ZMO0405, ATP-dependent Clp protease, ATP-binding subunit clpA in Zymomonas mobilis

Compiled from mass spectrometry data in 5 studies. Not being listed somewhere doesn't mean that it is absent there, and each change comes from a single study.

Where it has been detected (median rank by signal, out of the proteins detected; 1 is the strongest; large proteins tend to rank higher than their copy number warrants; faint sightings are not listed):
* cultured cells — no. 200 of 1500 (5 studies, 150 to 290)

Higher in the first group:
* Zymomonas mobilis ZM4 cultures in minimal glucose medium; oxygen exposure for 30 min vs anaerobic time zero: 2× (n=3)
* Zymomonas mobilis ZM4 cultures in minimal glucose medium; oxygen exposure for 60 min vs anaerobic time zero: 1.8× (n=3)
* Zymomonas mobilis ZM4 cultures in minimal glucose medium; oxygen exposure for 120 min vs anaerobic time zero: 1.6× (n=3)
* extracellular fraction (culture supernatant) of Zymomonas mobilis ZM4 expressing Caulobacter crescentus glycosyl hydrolase GH3; cellobiose-adapted growth vs glucose growth: 2.7× (n=3)
* Zymomonas mobilis ZM4 cells grown in minimal medium with glucose vs Zymomonas mobilis ZM4 cells grown in rich medium with glucose; minimal vs rich medium, anaerobic, stationary phase: 1.7× (n=3)
* Zymomonas mobilis ZM4 cultures grown anaerobically; 0.8 M ethanol vs untreated minimal medium: 1.5× (n=3)